**Cryptococcus neoformans CNAG_02234, 60S ribosomal protein L6**

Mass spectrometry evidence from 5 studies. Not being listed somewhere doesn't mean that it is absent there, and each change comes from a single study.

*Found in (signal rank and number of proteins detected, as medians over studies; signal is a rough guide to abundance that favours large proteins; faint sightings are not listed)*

- cultured cells: no. 54 of 2700 (3 studies, 41 to 120)

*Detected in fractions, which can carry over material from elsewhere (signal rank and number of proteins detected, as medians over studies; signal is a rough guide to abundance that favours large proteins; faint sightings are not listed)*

- cultured cells, cytoplasm: no. 73 of 820 (1 study)

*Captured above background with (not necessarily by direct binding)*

- anti-HA pull-downs from Cryptococcus neoformans var. grubii H99 cells grown in YPD; Dnj4-HA pull-down vs untagged wild-type control: 2.9-fold (n=2)